**Aminotransferase class I and II (ZMO0560) in Zymomonas mobilis**

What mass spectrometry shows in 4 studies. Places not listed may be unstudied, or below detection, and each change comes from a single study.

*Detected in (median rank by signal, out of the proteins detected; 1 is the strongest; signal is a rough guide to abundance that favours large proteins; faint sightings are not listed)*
cultured cells [no. 410 of 1500 (4 studies, 240 to 760)]

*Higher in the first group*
minimal vs rich medium, anaerobic, growth phase [Zymomonas mobilis ZM4 cells grown in minimal medium with glucose vs Zymomonas mobilis ZM4 cells grown in rich medium with glucose]: 74-fold (n=3)
minimal vs rich medium, anaerobic, stationary phase [Zymomonas mobilis ZM4 cells grown in minimal medium with glucose vs Zymomonas mobilis ZM4 cells grown in rich medium with glucose]: 230-fold (n=3)
ammonium-limited shift to N2 fixation (1 h) vs ammonium-replete control at 1 h [anaerobic minimal-medium cultures of Zymomonas mobilis ZM4 grown on glucose]: 2.2-fold (n=2)
ammonium-limited shift to N2 fixation (2 h) vs ammonium-replete control at 2 h [anaerobic minimal-medium cultures of Zymomonas mobilis ZM4 grown on glucose]: 2.5-fold (n=2)

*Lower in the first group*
aerobic vs anaerobic growth, rich medium, growth phase [Zymomonas mobilis ZM4 cells grown in rich medium with glucose]: quantified only in RMG anaerobic growth (n=3)
25% hydrolysate vs minimal medium [Zymomonas mobilis ZM4 cultures grown anaerobically]: 5.8-fold (n=3)
50% hydrolysate vs minimal medium [Zymomonas mobilis ZM4 cultures grown anaerobically]: 5.8-fold (n=3)
100% hydrolysate vs minimal medium [Zymomonas mobilis ZM4 cultures grown anaerobically]: 12-fold (n=3)
0.3 M ethanol vs untreated minimal medium [Zymomonas mobilis ZM4 cultures grown anaerobically]: 1.8-fold (n=3); this study has 4 more such comparisons